Title: yetH (Uncharacterized protein YetH) in Bacillus subtilis

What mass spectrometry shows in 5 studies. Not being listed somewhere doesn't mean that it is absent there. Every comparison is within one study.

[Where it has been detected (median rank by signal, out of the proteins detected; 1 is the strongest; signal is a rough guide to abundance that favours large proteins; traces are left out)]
• spores [#730 of 1500 (2 studies, 420 to 1000)]
• pellicle biofilm [#1100 of 2500 (1 study)]

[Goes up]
• 3% ethanol (60 min) vs untreated, in rsbRA/rsbS stop-codon strain [Bacillus subtilis PY79 cells with stop codons in rsbRA and rsbS and deletion of other stressosome components]: 1.6x (n=3)
• transition phase vs late exponential phase, wild type [Bacillus subtilis 168 cells grown in LB]: 1.6x (n=4)